**Eukaryotic translation initiation factor 5A (Eif5a2) in Rattus norvegicus**

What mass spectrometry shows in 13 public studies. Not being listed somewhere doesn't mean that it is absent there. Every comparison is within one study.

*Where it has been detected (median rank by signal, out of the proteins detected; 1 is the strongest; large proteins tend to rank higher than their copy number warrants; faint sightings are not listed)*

bone marrow mesenchymal stromal cells | no. 170 of 7300 (1 study)
PC12 cells | no. 280 of 3600 (1 study)
R28 cells | no. 480 of 4200 (1 study)
trigeminal ganglion | no. 810 of 4800 (1 study)
periodontal ligament | no. 370 of 600 (1 study)
hippocampus | no. 3000 of 8000 (3 studies, 490 to 4800)
cultured neuronal cells | no. 2900 of 6300 (1 study)
cerebral cortex | no. 2500 of 3900 (1 study)
neurointermediate lobe of pituitary | no. 4500 of 7400 (2 studies, 3800 to 5100)
INS-1E cells | no. 6500 of 10000 (1 study)

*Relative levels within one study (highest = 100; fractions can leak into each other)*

fractions of INS-1E cells: cytoplasm 100, whole 29, membranes 4

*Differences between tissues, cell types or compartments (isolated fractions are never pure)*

Rattus norvegicus INS-1E cells | cytoplasm vs total lysate | 2.7-fold higher (n=3)